Arabidopsis thaliana At1g03250, R3H domain protein [AT1G03250]

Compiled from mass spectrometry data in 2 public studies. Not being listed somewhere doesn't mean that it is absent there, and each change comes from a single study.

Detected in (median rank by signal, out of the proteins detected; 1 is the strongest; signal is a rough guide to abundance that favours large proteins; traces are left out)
- whole plant | no. 4600 of 8500 (2 studies, 3600 to 5700)

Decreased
- nitrogen starvation vs control with nitrogen, in Arabidopsis thaliana Col-0 plants: 2.7x (n=4)
- carbon starvation vs control with carbon, in atg5 knockout, in Arabidopsis thaliana plants: quantified only in atg5 control (n=4)
- carbon starvation vs control with carbon, in atg7 knockout, in Arabidopsis thaliana plants: quantified only in atg7 control (n=4)